## Tc00.1047053510257.80 – Peptidase M20/M25/M40, putative in Trypanosoma cruzi [Q4DBK5]

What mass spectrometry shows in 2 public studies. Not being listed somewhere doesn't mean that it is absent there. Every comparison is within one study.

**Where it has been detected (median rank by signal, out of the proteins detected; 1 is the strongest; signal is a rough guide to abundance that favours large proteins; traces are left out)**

- trypomastigotes: rank 59 of 3400 (1 study)
- epimastigotes: rank 210 of 7500 (1 study)
- cultured cells: rank 110 of 1900 (1 study)
- cultured cells: rank 240 of 1900 (1 study)